**Synaptic membrane proteins in female versus male mouse cerebellum**

Synaptic junction membranes were enriched by sucrose density gradient from the cerebellum of 6-week-old female and male C57BL/6J mice. Each sample pooled tissue from three animals of one sex. Proteins were quantified by label-free data-independent mass spectrometry, and the two sexes were compared.

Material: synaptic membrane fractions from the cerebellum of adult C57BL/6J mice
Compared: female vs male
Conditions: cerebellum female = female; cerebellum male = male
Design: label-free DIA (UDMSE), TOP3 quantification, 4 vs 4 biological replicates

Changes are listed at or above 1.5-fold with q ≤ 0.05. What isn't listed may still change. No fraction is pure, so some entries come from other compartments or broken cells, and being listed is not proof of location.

Of 2987 proteins compared, 1 was higher and none lower in “cerebellum female” than in “cerebellum male”.

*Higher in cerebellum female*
Dhrs1 [Q99L04]: 1.6x, 4/4 agree

Female and male cerebellar synaptic membranes are almost indistinguishable. Of 2988 proteins tested, one passed the significance test: the short-chain dehydrogenase Dhrs1, at a modestly higher level in females. It is not encoded on a sex chromosome, so this single difference should be treated with caution.